**Bos taurus HSPE1, 10 kDa heat shock protein, mitochondrial**

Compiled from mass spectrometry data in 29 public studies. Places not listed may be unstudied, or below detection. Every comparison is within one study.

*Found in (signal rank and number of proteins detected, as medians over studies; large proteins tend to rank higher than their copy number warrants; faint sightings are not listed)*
  testis	no. 75 of 4400 (1 study)
  cumulus cells	no. 71 of 2100 (1 study)
  corpus luteum	no. 65 of 1700 (1 study)
  MDBK cells (Bos taurus with Caprine alphaherpesvirus 1)	no. 120 of 3100 (1 study)
  liver	no. 62 of 720 (1 study)
  MDBK cells	no. 130 of 3100 (1 study)
  rumen wall	no. 58 of 560 (1 study)
  granulosa cells	no. 190 of 4100 (1 study)
  sperm	no. 160 of 1700 (3 studies, 59 to 160)
  arcuate nucleus	no. 310 of 4300 (1 study)
  myoblasts	no. 330 of 4800 (1 study)
  anterior pituitary	no. 310 of 3800 (1 study)
  kidney	no. 370 of 5200 (1 study)
  oocytes	no. 140 of 700 (2 studies, 48 to 220)
  blastocyst	no. 260 of 2200 (2 studies, 72 to 440)
  endometrial epithelial cells	no. 250 of 1700 (1 study)
  4-6 cell embryo	no. 260 of 1600 (1 study)
  8-12 cell embryo	no. 270 of 1600 (1 study)
  cerebral cortex	no. 300 of 1200 (1 study)
  embryo	no. 360 of 1700 (1 study)
  rumen epithelium	no. 550 of 3000 (1 study)
  longissimus thoracis muscle	no. 340 of 600 (1 study)
  skeletal muscle	no. 520 of 940 (1 study)
  milk somatic cells	no. 690 of 1500 (1 study)

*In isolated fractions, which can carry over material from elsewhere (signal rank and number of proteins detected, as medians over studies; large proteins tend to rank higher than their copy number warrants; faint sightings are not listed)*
  heart, mitochondria	no. 91 of 3500 (1 study)
  rod outer segments, membranes	no. 140 of 2900 (1 study)
  retinal rod outer segment discs, membranes	no. 70 of 380 (1 study)
  ovarian cortex, decellularized extracellular matrix	no. 390 of 1900 (1 study)
  endometrium, decellularized extracellular matrix	no. 470 of 1900 (1 study)
  oviduct, decellularized extracellular matrix	no. 610 of 2500 (1 study)
  ovarian medulla, decellularized extracellular matrix	no. 600 of 2200 (1 study)

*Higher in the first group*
  TNFα/IL-6/sIL-6R cytokines vs untreated — culture medium of knee articular cartilage explants from 1-2-week-old calves — 2x (n=3)
  mechanical injury vs uninjured — culture medium of knee articular cartilage explants from 1-2-week-old calves — 1.7x (n=3)
  injury plus cytokines vs untreated — culture medium of knee articular cartilage explants from 1-2-week-old calves — 3.1x (n=3)
  dexamethasone vs untreated — culture medium of knee articular cartilage explants from 1-2-week-old calves — 1.6x (n=3)
  estrous cycle day 8-12 vs day 5-7 — corpus luteum of German Fleckvieh dairy cows — 2.5x (n=8)
  conventional differentiation medium vs undifferentiated myoblasts in myoblast medium — primary bovine myoblast lines derived from skeletal muscle and expanded in culture — 1.6x (n=2)

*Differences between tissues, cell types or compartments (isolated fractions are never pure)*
  ovarian cortex vs ovarian medulla — Bos taurus decellularized extracellular matrix — 1.7x higher (n=10)